Trypanosoma cruzi TCDM_05969 Beta-adaptin

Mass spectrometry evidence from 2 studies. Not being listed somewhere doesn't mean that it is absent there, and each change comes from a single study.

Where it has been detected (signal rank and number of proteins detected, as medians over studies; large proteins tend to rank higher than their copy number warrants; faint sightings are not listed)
* cultured cells (Trypanosoma cruzi with Rattus norvegicus) | #260 of 3100 (1 study)
* cultured cells | #750 of 3400 (2 studies, 500 to 990)

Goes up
* amastigotes vs epimastigotes, in Trypanosoma cruzi Sylvio X10 amastigotes purified from infected H9-C2 cardiomyocyte cultures vs Trypanosoma cruzi Sylvio X10 epimastigotes from axenic culture: 1.9× (n=4)